== FLG2 – Filaggrin-2 in Homo sapiens [Q5D862] ==

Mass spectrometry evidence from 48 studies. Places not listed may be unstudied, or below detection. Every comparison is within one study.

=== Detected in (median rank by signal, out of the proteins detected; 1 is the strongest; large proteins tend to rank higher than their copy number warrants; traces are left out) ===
- epidermis  #14 of 1000 (5 studies, 7 to 1800)
- stratum corneum  #22 of 1800 (2 studies, 6 to 38)
- fingerprint skin  #15 of 57 (1 study)
- skin epidermis  #31 of 240 (1 study)
- sweat  #66 of 920 (2 studies, 64 to 69)
- organotypic epidermis  #190 of 6700 (1 study)
- skin dermal-epidermal junction  #82 of 920 (1 study)
- skin  #160 of 1700 (13 studies, middle half 53 to 320)
- dental plaque (microbial community with Homo sapiens)  #220 of 2500 (1 study)
- inner foreskin  #120 of 580 (1 study)
- outer foreskin  #130 of 600 (1 study)
- exhaled breath condensate (Homo sapiens with Mycobacterium tuberculosis)  #95 of 240 (1 study)
- exhaled breath condensate  #130 of 270 (1 study)
- ocular surface  #340 of 1600 (1 study)
- dermal interstitial fluid  #390 of 1300 (1 study)
- melanoma  #1000 of 6100 (2 studies, 650 to 1400)
- wound fluid  #360 of 750 (1 study)
- buccal epithelial cells  #280 of 440 (1 study)
- epidermis of skin equivalent  #1100 of 3700 (1 study)
- municipal wastewater influent (microbial community with Homo sapiens)  #1800 of 9000 (1 study)
- saliva (microbial community with Homo sapiens)  #730 of 1100 (1 study)
- dermis  #1300 of 2500 (2 studies, 1200 to 1400)
- skin organoid epidermis  #2300 of 7100 (1 study)
- melanoma tumor  #1700 of 2700 (1 study)
- keratinocytes  #2500 of 4900 (1 study)
- skin tumor  #3200 of 6500 (1 study)
- dermal fibroblasts  #3300 of 5900 (1 study)
- A431 cells  #2900 of 4400 (1 study)
- head and neck squamous cell carcinoma tumor  #5500 of 9200 (1 study)

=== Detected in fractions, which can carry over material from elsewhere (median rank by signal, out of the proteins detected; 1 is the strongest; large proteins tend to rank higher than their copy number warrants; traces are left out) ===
- skin, amyloid fibril extract  #23 of 1900 (1 study)
- skin, soluble ECM extract  #26 of 700 (1 study)
- salivary pellicle, 3-min pellicle  #51 of 350 (1 study)
- salivary pellicle, pellicle  #89 of 430 (1 study)
- skin, cellular extract  #190 of 1500 (1 study)
- wound fluid, peptide fraction (<30 kDa filtrate)  #240 of 840 (1 study)

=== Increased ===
- skin tape strips from adults with moderate-to-severe atopic dermatitis, abrocitinib arm; abrocitinib 4 weeks vs before treatment, lesional skin: 3× (n=11)

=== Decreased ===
- laser-microdissected inner epidermis (excluding stratum corneum) of human skin biopsies; lesional psoriasis skin vs healthy control skin: 6× (n=8)
- skin biopsies of human volunteers and psoriasis patients; psoriatic lesional skin vs healthy skin: 6.1× (n=5)
- skin biopsies of human volunteers and psoriasis patients; lesional vs normally looking skin of psoriasis patients: 4.4× (n=5)